Syntaxin 2 (STX2), Bos taurus [A0A3Q1MPD9]

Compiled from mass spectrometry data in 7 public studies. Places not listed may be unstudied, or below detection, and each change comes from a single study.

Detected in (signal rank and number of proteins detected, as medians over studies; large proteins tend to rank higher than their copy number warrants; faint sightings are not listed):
• granulosa cells: #1700 of 4100 (1 study)
• sperm: #1100 of 1700 (3 studies, 800 to 1700)
• testis: #2400 of 4400 (1 study)
• arcuate nucleus: #2500 of 4300 (1 study)
• myoblasts: #3100 of 4800 (1 study)

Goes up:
• primary bovine myoblast lines derived from skeletal muscle and expanded in culture | conventional differentiation medium vs undifferentiated myoblasts in myoblast medium | 1.8x (n=2)